C28C12.4 – SXP/RAL-2 family protein Ani s 5-like cation-binding domain-containing protein in Caenorhabditis elegans [Q18280]

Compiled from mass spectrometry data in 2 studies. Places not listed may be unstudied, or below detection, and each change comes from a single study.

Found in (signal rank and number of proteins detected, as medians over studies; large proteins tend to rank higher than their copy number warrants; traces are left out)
whole body	no. 3200 of 5300 (1 study)

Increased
whole adult Caenorhabditis elegans worms fed E. coli HT115; tif-1A RNAi vs control RNAi at adult day 12: 3.4× (n=5)
whole adult Caenorhabditis elegans worms fed E. coli HT115; adult day 12 vs adult day 2, both control RNAi: quantified only in control day 12 (n=5)